**Elongation factor G (fusA) in Zymomonas mobilis**

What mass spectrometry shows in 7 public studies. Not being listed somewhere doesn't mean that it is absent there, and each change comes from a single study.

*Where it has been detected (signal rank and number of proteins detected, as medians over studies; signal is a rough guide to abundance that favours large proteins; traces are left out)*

- cultured cells — rank 5 of 1500 (7 studies, 5 to 11)

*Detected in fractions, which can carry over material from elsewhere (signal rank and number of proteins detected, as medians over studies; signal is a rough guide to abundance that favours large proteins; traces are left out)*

- cultured cells, culture medium — rank 39 of 1200 (1 study)

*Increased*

- extracellular fraction (culture supernatant) of Zymomonas mobilis ZM4 expressing Caulobacter crescentus glycosyl hydrolase GH3 | sucrose-adapted growth vs glucose growth | 1.5x (n=3)

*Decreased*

- cell pellets of Zymomonas mobilis ZM4 expressing Caulobacter crescentus glycosyl hydrolase GH3 | cellobiose-adapted growth vs glucose growth | 1.8x (n=3)